Polar metabolites of Aphaenogaster picea workers after two weeks of cold acclimation at 4 °C versus 25 °C (positive mode)

Colonies of the freeze-avoidant forest ant Aphaenogaster picea were held at 4 °C for two weeks and compared with colonies kept at 25 °C. Pools of about forty whole workers were flash-frozen and their polar metabolites were measured by positive-mode reversed-phase LC-MS. Cold-hardy insects often accumulate low-molecular-weight cryoprotectants such as polyols, sugars and free amino acids, which the study set out to look for.

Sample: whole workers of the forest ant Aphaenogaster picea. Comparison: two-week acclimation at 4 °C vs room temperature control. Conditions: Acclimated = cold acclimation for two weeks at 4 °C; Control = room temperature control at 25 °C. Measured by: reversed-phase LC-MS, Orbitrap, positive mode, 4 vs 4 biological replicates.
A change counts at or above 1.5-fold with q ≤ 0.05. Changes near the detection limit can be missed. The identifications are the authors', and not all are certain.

Of 138 compounds compared, 1 was higher and 4 lower in “Acclimated” than in “Control”.

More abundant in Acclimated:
Allantoin: 4×, 4/4 agree.

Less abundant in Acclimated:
Stachyose: 8.2×, 4/4 agree; Raffinose: 4.1×, 4/4 agree; Glycerol 3-phosphate: 2.7×, 4/4 agree; Alanine or Sarcosine: 1.7×, 4/4 agree.

Allantoin rises about fourfold in acclimated workers; it is formed by the oxidation of urate during purine breakdown. Stachyose and raffinose fall by 8.2- and 4.1-fold. These raffinose-family oligosaccharides are plant-derived, so in whole ants they probably reflect food in the gut, and the decrease may come from reduced feeding in the cold rather than from a change in the ants' own metabolism. Glycerol 3-phosphate also falls, by 2.7-fold.